## PTGES2, Prostaglandin E synthase 2 in Chlorocebus sabaeus

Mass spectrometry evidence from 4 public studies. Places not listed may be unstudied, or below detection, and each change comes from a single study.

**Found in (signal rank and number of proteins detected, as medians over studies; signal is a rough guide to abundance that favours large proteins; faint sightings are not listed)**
COS-7 cells | rank 2300 of 7900 (1 study)
Vero E6 cells | rank 1800 of 5100 (2 studies, 1400 to 2300)
Vero E6 cells (Chlorocebus sabaeus with Severe acute respiratory syndrome coronavirus 2) | rank 2100 of 4400 (3 studies, 1500 to 2300)